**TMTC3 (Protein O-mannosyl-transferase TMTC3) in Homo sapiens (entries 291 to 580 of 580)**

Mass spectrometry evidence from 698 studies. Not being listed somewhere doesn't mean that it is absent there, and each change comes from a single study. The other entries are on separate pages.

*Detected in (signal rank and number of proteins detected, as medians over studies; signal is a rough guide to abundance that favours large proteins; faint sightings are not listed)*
skin: #2500 of 4700 (5 studies, 1600 to 3000)
cerebral cortex: #2800 of 5500 (2 studies, 2300 to 3300)
GP2d cells: #3000 of 6200 (1 study)
olfactory neuroepithelial cells: #2000 of 2900 (1 study)
2102Ep cells: #2100 of 3200 (1 study)
OE33 cells: #2800 of 5500 (1 study)
NCI-H292 cells: #2900 of 6000 (1 study)
A549 cells (Homo sapiens with Influenza B virus): #2800 of 5300 (1 study)
honeycomb cyst airway: #2300 of 3500 (1 study)
LS180 cells: #4000 of 11000 (1 study)
C-28/I2 cells: #2400 of 3800 (1 study)
A549-ACE2 cells: #2900 of 5700 (3 studies, 1100 to 3500)
Caco-2 cells (Homo sapiens with Severe acute respiratory syndrome coronavirus 2): #2700 of 4900 (3 studies, 2200 to 2900)
SK-N-SH cells (Homo sapiens with Severe acute respiratory syndrome coronavirus 2): #2600 of 4600 (1 study)
oral squamous cell carcinoma: #2600 of 4600 (1 study)
Panc 10.05 cells: #2800 of 5500 (1 study)
A549-ACE2 cells (Homo sapiens with Severe acute respiratory syndrome-related coronavirus): #2900 of 5700 (1 study)
right atrium: #2800 of 5300 (1 study)
left atrium: #2800 of 5300 (1 study)
A549-ACE2 cells (Homo sapiens with Severe acute respiratory syndrome coronavirus 2): #2900 of 5700 (3 studies, 1200 to 3600)
COR-L24 cells: #3600 of 8500 (1 study)
ERα-CALUX cells: #2700 of 4700 (1 study)
endothelial colony forming cells: #3600 of 8300 (1 study)
SaOS-2 cells: #3300 of 7000 (1 study)
NB1 cells: #3600 of 8300 (2 studies)
DU145 cells: #3100 of 6200 (2 studies, 2900 to 3300)
MelJuSo cells: #3200 of 6700 (1 study)
patient-derived tumoroids: #3200 of 6600 (1 study)
HGEK-16 gingival keratinocytes (Homo sapiens with Aggregatibacter actinomycetemcomitans): #2300 of 3300 (1 study)
pancreatic stroma: #2900 of 5300 (1 study)
BJ-5ta cells: #3200 of 6400 (1 study)
MIA PaCa-2 cells: #3300 of 6900 (4 studies, 2700 to 3800)
breast: #3400 of 7300 (1 study)
transplanted colon organoids: #3200 of 6700 (1 study)
HBEC3-KT cells: #2700 of 4600 (1 study)
HCT116 cells: #3200 of 6300 (21 studies, middle half 2700 to 3600)
bone marrow stromal stem cells: #2400 of 3700 (1 study)
thoracic aorta: #3300 of 6800 (1 study)
Expi293F cells: #2400 of 3400 (1 study)
brain organoids (Homo sapiens with Oropouche virus): #2900 of 5200 (1 study)
liver spheroids: #3100 of 5900 (1 study)
LS1034 cells: #3600 of 7900 (1 study)
PANC-1 cells: #3500 of 7500 (4 studies, 1900 to 5100)
pancreatic cancer cells: #3400 of 7000 (2 studies, 3300 to 3600)
NCI-H2030 cells: #3100 of 5600 (2 studies, 2600 to 3500)
WaGa cells (Homo sapiens with Merkel cell polyomavirus): #2600 of 4200 (1 study)
SK-OV-3 cells: #2900 of 4900 (2 studies, 2500 to 3200)
tumor pericytes: #3100 of 5600 (1 study)
vertebra bone marrow: #3100 of 5400 (1 study)
metastatic pancreatic ductal adenocarcinoma tumor: #3500 of 7000 (1 study)
lung: #3900 of 8800 (3 studies, 3100 to 4600)
K562 cells: #3200 of 6000 (6 studies, 2400 to 5100)
blood outgrowth endothelial cells: #3800 of 8300 (1 study)
kidney tubulointerstitium: #3500 of 6800 (1 study)
iPSC-derived neuronal cells: #3700 of 7600 (1 study)
VCaP cells: #3300 of 6300 (2 studies, 3200 to 3500)
Mast97 cells: #3900 of 8700 (1 study)
OECM-1 cells: #3400 of 6700 (1 study)
NCI-H1975 cells: #3800 of 7900 (1 study)
intestinal organoid monolayers (Homo sapiens with microbial community): #3400 of 6300 (1 study)
colon goblet cells: #3500 of 6800 (1 study)
LNCaP cells: #3400 of 6500 (4 studies, 2200 to 3900)
ovarian tumor: #3600 of 7300 (3 studies, 3300 to 4100)
differentiated neural progenitor cells: #3300 of 5900 (1 study)
AGS cells: #3500 of 6500 (2 studies, 3300 to 3600)
medulloblastoma: #3600 of 7200 (1 study)
IMR-90 cells: #3700 of 7500 (1 study)
SW480 cells: #3700 of 7400 (6 studies, 3300 to 4500)
H1299 cells: #3800 of 7500 (2 studies, 2800 to 4700)
colorectal tumor: #3900 of 8000 (2 studies, 3500 to 4300)
liver endothelial cells: #4000 of 8400 (1 study)
exocrine pancreas parenchyma: #3400 of 5900 (1 study)
adrenal gland: #3700 of 6900 (2 studies, 3000 to 4300)
HAP1 cells: #3700 of 7100 (9 studies, middle half 1800 to 3900)
cultured cancer cells: #4000 of 8300 (1 study)
lung endothelial cells: #4100 of 8500 (1 study)
iPSC-derived midbrain dopaminergic neurons: #3700 of 6800 (2 studies, 2900 to 4400)
HCT-15 cells: #3300 of 5400 (1 study)
aortic endothelial cells: #4200 of 8600 (1 study)
BT40 cells: #3100 of 4600 (1 study)
lung adenocarcinoma cells: #3800 of 7100 (2 studies, 2700 to 4900)
liver: #3300 of 5400 (8 studies, middle half 3000 to 3800)
breast tumor: #3700 of 6700 (1 study)
BLM cells: #4000 of 7700 (1 study)
induced neurons: #3800 of 7000 (4 studies, 740 to 5000)
cultured breast cell line: #3800 of 6900 (1 study)
prostate cancer organoids: #3900 of 7100 (1 study)
exocrine pancreas: #3500 of 5800 (2 studies, 3400 to 3700)
AsPC-1 cells: #3800 of 6700 (1 study)
kidney endothelial cells: #4300 of 8500 (1 study)
HPAF-II cells: #3300 of 4900 (1 study)
TT cells: #4200 of 8100 (1 study)
SK-N-BE(2) cells: #3800 of 6600 (2 studies, 3600 to 4000)
brain endothelial cells: #4300 of 8500 (1 study)
HPNE cells: #3300 of 4900 (1 study)
cancer cell lines: #3900 of 6900 (2 studies, 3100 to 4700)
cardiac endothelial cells: #4300 of 8400 (1 study)
NIH:OVCAR-3 cells: #3400 of 4900 (1 study)
SW620 cells: #4100 of 7300 (2 studies, 3500 to 4700)
U-87 MG cells: #4300 of 7900 (2 studies, 3800 to 4800)
lymphoma cell lines: #4600 of 9100 (1 study)
soleus muscle: #3700 of 5800 (1 study)
NCI-H929 cells: #4500 of 8500 (1 study)
LPS141 cells: #4000 of 6600 (1 study)
pancreas: #3900 of 6200 (1 study)
IGROV1 cells: #3600 of 5200 (1 study)
pancreatic islets: #4100 of 6900 (1 study)
THP-1 macrophages (Homo sapiens with Vaccinia virus): #4200 of 7200 (1 study)
DKFZ-BT40 cells: #3700 of 5600 (1 study)
EGI-1 cells: #3800 of 5800 (1 study)
SK-N-BE(2) cells (Homo sapiens with Human alphaherpesvirus 3): #3700 of 5600 (1 study)
SK-MEL-2 cells: #4500 of 8000 (1 study)
jejunal enterocytes: #3900 of 6200 (1 study)
intestinal epithelial cell monolayers: #3700 of 5500 (1 study)
SK-MEL-147 cells: #4500 of 8000 (1 study)
Flp-In 293 cells: #4500 of 7700 (1 study)
enteroids: #4100 of 6300 (1 study)
Ewing sarcoma xenograft tumors (Homo sapiens with Mus musculus): #3800 of 5600 (1 study)
iPSC-derived dopaminergic neurons: #4800 of 8800 (1 study)
THP-1 macrophages: #4300 of 7100 (1 study)
RC-K8 cells: #4600 of 7800 (1 study)
cortical organoids: #4100 of 6100 (1 study)
myocardium: #4100 of 6000 (1 study)
VL-17A cells: #4100 of 6100 (1 study)
SW1990 cells: #4400 of 7000 (1 study)
MD55A3 cells: #4700 of 7700 (1 study)
kidney cortex: #4200 of 6200 (1 study)
colon organoids: #4600 of 7500 (1 study)
white matter: #4500 of 6900 (1 study)
iPSC-derived midbrain progenitor cells: #4400 of 6700 (1 study)
RCC4 cells: #4300 of 6300 (1 study)
Ewing sarcoma cells: #4700 of 7300 (1 study)
MV4-11 cells: #5000 of 8400 (2 studies, 4600 to 5500)
JJN-3 cells: #5100 of 8400 (1 study)
neural progenitor cells: #4800 of 7500 (2 studies, 4700 to 5000)
U937 cells: #4800 of 7300 (1 study)
OCI-Ly1 cells: #5000 of 7900 (1 study)
SW1463 cells: #5300 of 8600 (1 study)
mammary xenograft tumor (Homo sapiens with Mus musculus): #5300 of 8100 (1 study)
iPSC-derived macrophages: #6200 of 9100 (1 study)

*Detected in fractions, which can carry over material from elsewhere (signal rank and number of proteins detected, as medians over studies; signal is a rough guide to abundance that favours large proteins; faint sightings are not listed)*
HEK293T cells, SEC61b-positive ER membrane vesicles: #88 of 1700 (1 study)
HEK293T cells, REEP5-positive ER membrane vesicles: #310 of 3700 (1 study)
HEK293 cells, polysome fractions 11-20: #300 of 2300 (1 study)
glioblastoma cells, mitochondria-associated membranes: #560 of 7500 (1 study)
fibroblasts, organelles: #600 of 6700 (1 study)
fibroblasts, organelles (Homo sapiens with Murine respirovirus): #610 of 6700 (1 study)
skin, amyloid fibril extract: #330 of 1900 (1 study)
iPSC-derived cardiac fibroblast matrix, decellularized extracellular matrix: #600 of 5700 (1 study)
HEK293 cells, mitochondria: #700 of 6900 (3 studies, 510 to 1300)
fibroblasts, nucleus: #710 of 6600 (1 study)
lung adenocarcinoma cell lines, membranes: #420 of 2200 (1 study)
fibroblasts, nucleus (Homo sapiens with Murine respirovirus): #740 of 6600 (1 study)
HEK293 cells, polysome fractions 9-10: #500 of 2900 (1 study)
pancreatic stellate cells, cell surface: #420 of 1800 (1 study)
SHEP21N cells, membranes: #650 of 3200 (1 study)
MRC-5 cells, membranes: #660 of 2800 (1 study)
A549 cells, early endosomes (Homo sapiens with Influenza A virus): #1100 of 7400 (1 study)
retinal pigment epithelium, mitochondria-enriched fraction: #910 of 4100 (1 study)
HEK293F cells, microsomes: #860 of 3500 (1 study)
SK-BR-3 cells, membranes: #740 of 2500 (1 study)
rhabdomyosarcoma cells, membranes: #1100 of 4500 (1 study)
engineered vascular tissue, soluble extract: #1600 of 8100 (1 study)
HCT116 cells, nucleus: #1200 of 4700 (1 study)
SH-SY5Y cells, plasma membrane: #1200 of 4600 (1 study)
engineered vascular tissue, ECM-enriched extract (guanidine): #1600 of 7800 (1 study)
HEK293T cells, microsomes: #1500 of 6400 (1 study)
A549 cells, late endosomes (Homo sapiens with Influenza A virus): #1600 of 7200 (1 study)
neuroblastoma xenograft, plasma membrane: #1300 of 4500 (1 study)
Huh7 cells, cytoplasm: #1600 of 5700 (1 study)
metastatic melanoma tissue, extracellular vesicles: #1800 of 6000 (1 study)

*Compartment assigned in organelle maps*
endoplasmic reticulum: MRC-5 cells, fibroblasts, HFFF2 cells, U2OS cells, liver, HEK293 cells, SGBS adipocytes, CFBE41o- cells, A549 cells

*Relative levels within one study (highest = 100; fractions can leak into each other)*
thyroid cancer cells 100, upper aerodigestive tract cancer cell lines 99, kidney cancer cell lines 95, pleura cancer cell lines 92, down to haematopoietic and lymphoid cancer cell lines 23
hCMEC/D3 cells crude membranes 100, HBMEC/ciB cells crude membranes 83, hCMEC/D3 cells plasma membrane 62, HBMEC/ciB cells plasma membrane 49
LCC2 cells 100, SK-BR-3 cells 82, MCF7 cells 80, HCC70 cells 58, down to HCC1187 cells 36
HCC1419 cells 100, T47D cells 79, HCC38 cells 71, MCF7 cells 64, down to SUM149PT cells 50
hepatic stellate cells 100, liver sinusoidal endothelial cells 80, hepatocytes 62, Kupffer cells 6
induced pluripotent stem cells 100, HT-29 cells 43, RKO cells 13
RPMI-7951 cells 100, SK-MEL-3 cells 66, A375 cells 46, G-361 cells 42, down to SK-MEL-1 cells 23
SU.86.86 cells 100, KYSE-270 cells 65, COR-L24 cells 44, TT cells 32
fractions of trophectoderm stem cells: nanovesicles 100, whole 15
CAL-33 cells 100, SK-N-AS cells 51, HEK293T cells 42, Jurkat cells 10
adipocytes 100, stromal vascular fraction 82, white adipose tissue 39
RPE1 cells 100, U2OS cells 79, HEK293T cells 73, HCT116 cells 58
SNU-182 cells 100, SNU-387 cells 93, Huh7 cells 92, HLE cells 86, down to PH5CH hepatocytes 25
A431 cells 100, MCF7 cells 88, NCI-H1975 cells 70, NCI-H2030 cells 66, down to Jurkat cells 15
HPAC cells 100, Panc 10.05 cells 90, PANC-1 cells 71, AsPC-1 cells 55, down to SW1990 cells 33
GAMG cells 100, A549 cells 79, LNCaP cells 74, HEK293 cells 49, down to Jurkat cells 6
SNU-182 cells 100, Huh7 cells 92, SNU-387 cells 92, HLE cells 86, down to PH5CM-LTb1 cells 13
fractions of HEK293T cells: REEP5-positive ER membrane vesicles 100, microsomes 15, whole 6
fractions of HEK293T cells: SEC61b-positive ER membrane vesicles 100, microsomes 20, whole 8
fractions of MDA-MB-231 cells: motile vesicles 100, large extracellular vesicles 84, blebbisomes 53, small extracellular vesicles 1

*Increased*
osteogenic induction for 14 days vs growth medium (day 0), mock control cells, in human ASC/TERT1 adipose-derived mesenchymal stem cells carrying an empty vector: 2.8-fold (n=3)
adipogenic differentiation (14 days) vs undifferentiated, in human bone marrow-derived mesenchymal stromal cells expanded in culture: 2.8-fold (n=5)
triple-negative breast tumor vs matched adjacent non-tumor tissue, in surgically resected breast tissue from patients with triple-negative breast cancer: 1.9-fold (n=9)
development group (neonates and infants) vs children and adults, in brain microvessels isolated from post-mortem human cortex: 1.8-fold (n=10)
5 µM FRB56 vs untreated, in patient-derived GNS166 glioma stem cells cultured as adherent neural stem cell cultures: 1.5-fold (n=4)
YRDC knockdown vs control knockdown, both in high threonine medium, in human GSC456 glioblastoma stem cells: 1.4-fold (n=4)
miR-940 overexpression vs control pre-miR transfection, in human HT-1080 fibrosarcoma cells: 1.5-fold (n=4)
MERS-CoV infection (24 h) vs mock, in human Huh7 hepatoma cells: 1.3-fold (n=3)
Inflachromene (5 days) vs untreated, in proliferative early-passage human IMR90 lung fibroblasts: 1.5-fold (n=3)
Torin vs untreated, in quintuple ER-phagy receptor knockout, in day-12 induced neurons derived from human H9 embryonic stem cells: 1.4-fold (n=3)
day 17 of differentiation vs day 0, in human induced pluripotent stem cells differentiated into keratinocytes in culture: 1.8-fold (n=5)
day 4 of differentiation vs day 0 iPSCs, in human Ff-I01 iPSCs differentiated into hepatocyte-like cells in 2D culture: 3.9-fold (n=2)
day 7 of differentiation vs day 0 iPSCs, in human Ff-I01 iPSCs differentiated into hepatocyte-like cells in 2D culture: 4.2-fold (n=3)
day 9 of differentiation vs day 0 iPSCs, in human Ff-I01 iPSCs differentiated into hepatocyte-like cells in 2D culture: 3.8-fold (n=3)
day 11 of differentiation vs day 0 iPSCs, in human Ff-I01 iPSCs differentiated into hepatocyte-like cells in 2D culture: 3.9-fold (n=3); this study has 3 more such comparisons
PUM2 siRNA vs non-targeting siRNA, in human KGN granulosa tumor cells: 1.8-fold (n=3)
aortic valve stenosis vs mitral valve regurgitation, in left ventricular myocardial tissue of human adults: 2.3-fold (n=17)
hepatocellular carcinoma tumor vs matched adjacent non-tumor tissue, in liver tissue of hepatocellular carcinoma patients: 2.1-fold (n=8)
compound T (48 h) vs DMSO, in human LNCaP cells: 1.7-fold (n=3)
squamous cell carcinoma vs adenocarcinoma, in early-stage non-small cell lung cancer tumours: 1.6-fold (n=32)
squamous cell carcinoma vs adenocarcinoma, in primary non-small cell lung tumours from patients: 3.3-fold (n=24)
DOT1L inhibitor plus EZH2 inhibitor vs DMSO, in human OCI-Ly18 diffuse large B cell lymphoma cells: 1.6-fold (n=4)
long-term zinc treatment vs untreated, in human PC-3 prostate cancer cells: 1.5-fold (n=3)
day 18 vs day 0 of neuronal induction, 3D culture, in human ReNcell neural stem cells differentiated into neurons: 1.3-fold (n=2)
palbociclib 6 days vs 2 days, in human RPE1 cells arrested in G1 with palbociclib: 1.3-fold (n=3)
retinoic acid in 10% FBS for 6 days vs undifferentiated, in human SH-SY5Y neuroblastoma cells: 3.3-fold (n=3)
FB23-2 (8 µM, 24 h) vs DMSO, in patient-derived SU-DIPGXIII diffuse midline glioma cells: quantified only in FB23-2 (n=3)
PMA-differentiated M0 macrophages vs undifferentiated THP-1 monocytes, in PMA-differentiated human THP-1 macrophages vs human THP-1 cells: 2.1-fold (n=3)

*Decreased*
22Rv1 prostate cancer cells vs benign RWPE-1 cells, both in MEM, in human 22Rv1 prostate cancer cells vs human RWPE-1 benign prostate epithelial cells: 2.1-fold (n=3)
RS-35d (20 µM, 24 h) vs DMSO vehicle, in human BxPC-3 pancreatic ductal adenocarcinoma cells: 3.7-fold (n=3)
hESC-macrophage engraftment vs no macrophages, day 3, in engineered cardiac microtissues from human embryonic stem cell-derived cardiomyocytes and fibroblasts: 1.9-fold (n=7)
day 25 vs day 0 of differentiation, in human cerebral organoids derived from stem cells: 1.3-fold (n=4)
day 43 vs day 0 of differentiation, in human cerebral organoids derived from stem cells: 1.8-fold (n=4)
day 70 vs day 0 of differentiation, in human cerebral organoids derived from stem cells: 1.9-fold (n=4)
day 120 vs day 0 of differentiation, in human cerebral organoids derived from stem cells: 1.9-fold (n=4)
cortical organoids (IDMA medium) vs undifferentiated iPSCs, in 10-week cortical organoids differentiated from human induced pluripotent stem cells vs human induced pluripotent stem cells (UCLiOO017-A-1 line): 2.8-fold (n=3)
cortical organoids (BrainPhys medium) vs undifferentiated iPSCs, in 10-week cortical organoids differentiated from human induced pluripotent stem cells vs human induced pluripotent stem cells (UCLiOO017-A-1 line): 1.6-fold (n=3)
embryoid bodies vs iPSCs, in embryoid bodies differentiated from human hi12 iPSCs vs human hi12 induced pluripotent stem cells: 1.4-fold (n=3)
25 µM mitragynine (24 h) vs DMSO vehicle, in human HT-29 colorectal adenocarcinoma cells: 1.6-fold (n=5)
dengue virus 2 infection vs mock, in empty-vector control cells, in human Huh7.5 hepatoma cells transduced with lentivirus: 1.9-fold (n=5)
day 6 vs day 0 of neuronal differentiation, in H9 human embryonic stem cells differentiating into induced neurons by NGN2 induction: 1.5-fold (n=2)
day 8 vs day 0 of neuronal differentiation, in H9 human embryonic stem cells differentiating into induced neurons by NGN2 induction: 1.3-fold (n=2)
day 12 vs day 0 of neuronal differentiation, in H9 human embryonic stem cells differentiating into induced neurons by NGN2 induction: 2-fold (n=2)
day 7 of neuronal induction vs undifferentiated iPSCs, in human iPSC-derived cells carrying doxycycline-inducible NGN2, cultured feeder-free: 2.2-fold (n=3)
day 14 of neuronal induction vs undifferentiated iPSCs, in human iPSC-derived cells carrying doxycycline-inducible NGN2, cultured feeder-free: 1.9-fold (n=3)
day 7 of neuronal differentiation vs undifferentiated iPSCs, in human KOLF2.1J iPSCs differentiated into neurons in culture: 1.5-fold (n=5)
day 10 of neuronal differentiation vs undifferentiated iPSCs, in human KOLF2.1J iPSCs differentiated into neurons in culture: 2.5-fold (n=5)
day 14 of neuronal differentiation vs undifferentiated iPSCs, in human KOLF2.1J iPSCs differentiated into neurons in culture: 2.8-fold (n=5)
day 21 of neuronal differentiation vs undifferentiated iPSCs, in human KOLF2.1J iPSCs differentiated into neurons in culture: 2.8-fold (n=5)
day 28 of neuronal differentiation vs undifferentiated iPSCs, in human KOLF2.1J iPSCs differentiated into neurons in culture: 3.3-fold (n=5)
day 5 vs day 0 of doxycycline-induced NGN3 differentiation, in human NGN3-inducible iPSC-derived neurons (NGN3m line) differentiated in culture: 1.5-fold (n=3)
LNCaP prostate cancer cells vs benign RWPE-1 cells, both in MEM, in human LNCaP prostate cancer cells vs human RWPE-1 benign prostate epithelial cells: 1.8-fold (n=3)
FGF2 (24 h) vs control, in human MCF-7 breast cancer cells: 1.5-fold (n=3)
long-term estrogen deprivation vs parental regular medium, in human MCF7 breast cancer cells: 1.5-fold (n=3)
radioresistant vs parental (radiosensitive), in human MDA-MB-231 triple-negative breast cancer cells: 2.4-fold (n=3)
day 10 vs day 1 of differentiation, without IGF1, in primary human myotubes differentiated in culture from skeletal muscle myoblasts in serum-free medium: 2.4-fold (n=4)
day 10 vs day 1 of differentiation, with IGF1, in primary human myotubes differentiated in culture from skeletal muscle myoblasts in serum-free medium: 2.2-fold (n=4)
STAU1 knockdown vs control, in human RD embryonal rhabdomyosarcoma cells: 1.7-fold (n=3)
10 µM TBBPA vs DMSO (8 days), in in vitro differentiated human SGBS adipocytes: 1.5-fold (n=4)
SW620 vs SW480 cells, in human SW620 colorectal adenocarcinoma cells vs human SW480 colorectal adenocarcinoma cells: 1.7-fold (n=3)
reconditioning with whole blood vs decellularized, in tissue-engineered human veins: 1.3-fold (n=15)
TA shRNA knockdown vs wild type (10 days), in human WaGa Merkel cell carcinoma cells: 1.8-fold (n=3)

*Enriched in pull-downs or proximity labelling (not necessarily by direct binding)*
HA-calnexin pull-down vs HA tag alone, mock-infected, in anti-HA pull-downs from human A549 cells constitutively expressing HA-tagged proteins: quantified only in CNX mock (n=4)
calnexin-HA pull-down vs untagged-cell pull-down, mock-infected, in anti-HA pull-downs of ER-enriched post-mitochondrial fractions from human A549 cells: 7.7-fold (n=6)
RP11-433J24.5 microprotein pull-down vs FLAG control, in anti-FLAG pull-downs from human cells expressing FLAG-tagged constructs: 3.3-fold (n=3)
IL-12alpha co-IP vs empty vector, both UV-irradiated, in co-immunoprecipitates from transfected human cells: 2.9-fold (n=3)
GFP-METTL9 pull-down vs GFP alone, in GFP-Trap pull-downs from human HEK-293 T-REx Flp-In cells: quantified only in GFP-METTL9 (n=3)
FAM134B BiCAP pull-down vs control vector pull-down, in anti-GFP BiCAP pull-downs from human HEK293T cells co-expressing V1 and V2 constructs: 2.7-fold (n=3)
FAM134B BiCAP pull-down vs control vector pull-down, both with Torin 1, in anti-GFP BiCAP pull-downs from human HEK293T cells co-expressing V1 and V2 constructs: 3.3-fold (n=3)
GPER1-APEX2 proximity labelling vs APEX2-NES control, in streptavidin pull-downs of biotinylated proteins from human HEK293T cells transiently expressing APEX2 fusion proteins: 5.2-fold (n=3)
GPER1-APEX2 with estradiol vs APEX2-NES control, in streptavidin pull-downs of biotinylated proteins from human HEK293T cells transiently expressing APEX2 fusion proteins: 4.8-fold (n=3)
Af1521 beads vs empty beads, with wild-type PARP14 expressed, in Af1521 macrodomain pull-downs from human HEK293T cells expressing YFP-PARP14 vs empty control-bead pull-downs from human HEK293T cells expressing YFP-PARP14: quantified only in WT Af1521 (n=5, technical repeats)
PLD3-FLAG pull-down vs untagged PLD3 control, in anti-FLAG pull-downs from human HEK293T cells co-expressing PLD3 and FICD: quantified only in PLD3-FLAG bait (n=3)
EMC1-myc (Bpa variants) pull-down vs empty vector control, in anti-myc pull-downs from human HEK293T cells: 9.9-fold (n=4)
ER-tag anti-HA IP vs control-tag IP, in human HEK293T cells expressing EMC3-mScarlet epitope-tag constructs: 180-fold (n=3)
mEGFP-SEC22B pull-down vs mEGFP alone pull-down, in GFP-Trap pull-downs from lentivirally transduced human HUVECs: 7.6-fold (n=3)
IFNAR1-TurboID vs Lyn11-GFP-TurboID, no IFN-α2, in streptavidin pull-downs of biotinylated proteins from human MRC-5/hTERT lung fibroblasts expressing TurboID fusions: quantified only in IFNAR1 0 min (n=2)
IFNAR1-TurboID vs Lyn11-GFP-TurboID, both with IFN-α2 for 20 min, in streptavidin pull-downs of biotinylated proteins from human MRC-5/hTERT lung fibroblasts expressing TurboID fusions: quantified only in IFNAR1 20 min (n=3)
IFNAR1-TurboID vs Lyn11-GFP-TurboID, both with IFN-α2 for 60 min, in streptavidin pull-downs of biotinylated proteins from human MRC-5/hTERT lung fibroblasts expressing TurboID fusions: quantified only in IFNAR1 60 min (n=3)
673A-Ald probe pull-down vs DMSO no-probe control, in streptavidin pull-downs from human cells with doxycycline-induced NRAS Q61R expression after 14 days of senescence induction: 4.3-fold (n=4)
HILPDA-TurboID pull-down vs NES-TurboID pull-down, in streptavidin pull-downs from human RCC4 clear cell renal carcinoma cells expressing TurboID fusions: 48-fold (n=2)
OB-b3 probe (1 µM) vs null probe (20 µM), in biotin-azide Neutravidin pull-downs of photo-crosslinked probe-labelled proteins from human SJSA-1 cells: quantified only in OB-b3 probe (n=4)

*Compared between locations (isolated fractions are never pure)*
late vs early endosomes, infected without amphotericin B, in Homo sapiens A549 cells: 1.5-fold lower (n=3)
milk fat globule membrane fraction vs intact milk fat globules, in washed milk fat globules from human breast milk: 4.1-fold higher (n=12)
cancer-associated fibroblasts vs cancer cell lines, in Homo sapiens: 3-fold higher (n=3)
isolated cerebral vessels vs bulk cortical tissue, in cortical brain tissue of healthy adult humans: 6.1-fold higher (n=4)
embryonic stem cells vs foreskin fibroblasts, in Homo sapiens: 1.9-fold lower (n=3)
plasma membrane vs crude membrane in HBMEC/ciB cells, in Homo sapiens HBMEC/ciB cells: 1.8-fold lower (n=3)
plasma membrane vs crude membrane in hCMEC/D3 cells, in Homo sapiens hCMEC/D3 cells: 1.7-fold lower (n=3)
microsomes vs cell lysate, in human HEK293T cells expressing cleavable epitope-tagged REEP5: 2.3-fold higher (n=3)
microsomes vs cell lysate, in human HEK293T cells expressing cleavable epitope-tagged SEC61b: 2-fold higher (n=3)
HLE cells vs PH5CH hepatocytes, in Homo sapiens: 3.2-fold higher (n=3)
HT-29 cells vs iPSCs, in Homo sapiens: 2.3-fold lower (n=3)
MoVes vs small EVs, in extracellular vesicles from human MDA-MB-231 breast cancer cells: 71-fold higher (n=3)
nucleus vs cytosol, in human neural stem cells: 1.6-fold higher (n=4)
RKO cells vs iPSCs, in Homo sapiens: 7.7-fold lower (n=3)
SCC-25 cells vs HSC-6 cells, in Homo sapiens: 2.8-fold higher (n=3)
extruded nanovesicles vs whole cell lysate, in Homo sapiens trophectoderm stem cells: 5.5-fold higher (n=5)
whole adipose tissue vs stromal vascular fraction, in Homo sapiens: 1.9-fold lower (n=7)